Pseudomonas putida cobW – Cobalamin biosynthesis protein CobW

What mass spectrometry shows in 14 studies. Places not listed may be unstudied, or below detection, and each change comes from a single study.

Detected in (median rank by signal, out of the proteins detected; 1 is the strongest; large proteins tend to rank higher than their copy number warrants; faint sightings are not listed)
cultured cells; no. 520 of 2000 (14 studies, middle half 440 to 650)

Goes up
CRISPRi PP_0368+PP_0528+PP_0812 vs control strain, in Pseudomonas putida KT2440 CRISPRi strains engineered for isoprenol production: 1.9-fold (n=3)
CRISPRi PP_0814+PP_0815+PP_1506 vs control strain, in Pseudomonas putida KT2440 CRISPRi strains engineered for isoprenol production: 2.9-fold (n=3)

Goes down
acetate vs glucose as carbon source, in Pseudomonas putida KT2440 wild-type strain cultures: 2.8-fold (n=3)
glucose with acetate vs glucose alone, in Pseudomonas putida KT2440 wild-type strain cultures: 1.6-fold (n=3)
evolved strain LSM1 vs parental strain JE3692, both in glucose minimal medium, in cells of engineered Pseudomonas putida KT2440 strains: 2.7-fold (n=4)
evolved strain LSM1 vs parental strain JE3692, both in high sugar mixture medium, in cells of engineered Pseudomonas putida KT2440 strains: 3.4-fold (n=4)
CRISPRi PP_0812+PP_0813+PP_1317 vs control strain, in Pseudomonas putida KT2440 CRISPRi strains engineered for isoprenol production: 1.6-fold (n=3)